== 5430403G16Rik (Predicted gene, 35315), Mus musculus [A0A1B0GRI2] ==

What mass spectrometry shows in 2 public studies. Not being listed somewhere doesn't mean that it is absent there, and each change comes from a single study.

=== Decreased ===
brain of C57BL/6J mice | 4 weeks vs 1 week of age | 2.4× (n=9)
mouse EPP2 pancreatic cancer cells with doxycycline-induced Cas9 | Ctu1 knockout vs control, both with 50 nM rapamycin | 1.6× (n=5)
mouse EPP2 pancreatic cancer cells with doxycycline-induced Cas9 | Elp3 knockout vs control, both with 50 nM rapamycin | 1.6× (n=5)
kidney of C57BL/6J mice | 4 weeks vs 1 week of age | 2.8× (n=10)
spleen of C57BL/6J mice | 8 weeks vs 4 weeks of age | 1.7× (n=10)